# Mus musculus Ms4a10, Membrane-spanning 4-domains subfamily A member 10 [Q99N03]

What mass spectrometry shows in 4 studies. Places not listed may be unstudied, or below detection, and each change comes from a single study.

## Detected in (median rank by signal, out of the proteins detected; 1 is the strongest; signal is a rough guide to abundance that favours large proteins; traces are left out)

- jejunum: no. 4400 of 7600 (2 studies, 3200 to 5600)

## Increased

- oocyte-like cells (mini-oocytes) induced in culture from mouse embryonic stem cells vs fully grown oocytes collected from ovaries of mice | 4F mini-oocytes (day 21) vs in vivo fully grown oocytes | 1.9× (n=3)
- small intestinal crypts of young mice | dietary restriction vs ad libitum feeding | 2.5× (n=4)